5565629 (Pyruvate kinase), Aedes aegypti

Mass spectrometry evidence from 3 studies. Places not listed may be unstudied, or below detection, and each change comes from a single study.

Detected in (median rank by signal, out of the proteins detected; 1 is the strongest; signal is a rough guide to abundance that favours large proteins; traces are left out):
• larva	rank 43 of 860 (1 study)
• adult female	rank 32 of 450 (1 study)
• testis (Aedes aegypti with Wolbachia pipientis)	rank 79 of 2400 (1 study)
• Aag-2 cells (Aedes aegypti with Chikungunya virus)	rank 150 of 1300 (1 study)
• Aag-2 cells	rank 160 of 1400 (1 study)
• embryo (Aedes aegypti with Wolbachia pipientis)	rank 210 of 1000 (1 study)